Title: MLN – Promotilin in Homo sapiens

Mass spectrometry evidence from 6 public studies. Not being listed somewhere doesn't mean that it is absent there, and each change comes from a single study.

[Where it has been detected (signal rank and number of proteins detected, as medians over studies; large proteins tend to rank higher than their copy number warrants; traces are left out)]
duodenal organoid cells | #2 of 23 (1 study)
jejunum | #15 of 160 (1 study)
K cells | #11 of 23 (1 study)
intestine | #630 of 2200 (1 study)
jejunal enterocytes | #2400 of 6200 (1 study)
colon organoids | #3500 of 6800 (1 study)
jejunal mucosa | #3800 of 6400 (1 study)

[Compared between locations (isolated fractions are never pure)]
Venus-positive M-cells vs Venus-negative cells, in FACS-sorted cells from human duodenal organoids with a motilin-Venus reporter: quantified only in Venus positive M-cells (n=3)